Title: Saccharomyces cerevisiae DCD1 (Deoxycytidylate deaminase) [P06773]

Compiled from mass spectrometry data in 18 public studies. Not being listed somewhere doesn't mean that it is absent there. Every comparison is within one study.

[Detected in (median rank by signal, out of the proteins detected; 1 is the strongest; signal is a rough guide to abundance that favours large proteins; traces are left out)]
  cultured cells: no. 2100 of 4000 (16 studies, middle half 1900 to 2600)

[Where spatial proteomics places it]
  cytosol: yeast cells

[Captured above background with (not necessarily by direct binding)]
  UV-crosslinked photoreactive cholesterol pull-down vs non-crosslinked control, in cytosol fraction of Saccharomyces cerevisiae enriched for sterol-binding proteins, captured with photoreactive clickable cholesterol: 2.9x (n=4)